pheT (Phenylalanine--tRNA ligase beta subunit) in Yersinia pestis [Q8ZDX1]

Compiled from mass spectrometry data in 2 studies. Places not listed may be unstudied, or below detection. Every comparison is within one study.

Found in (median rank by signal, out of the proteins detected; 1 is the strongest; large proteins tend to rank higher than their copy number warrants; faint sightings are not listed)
cultured cells — #190 of 1600 (1 study)
flea proventriculus (Yersinia pestis with Xenopsylla cheopis) — #660 of 1300 (1 study)

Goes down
hdfR deletion vs wild type, grown at 21 °C [Yersinia pestis KIM10+ grown in LB broth at 21 °C to mid-exponential phase]: 1.6-fold (n=5)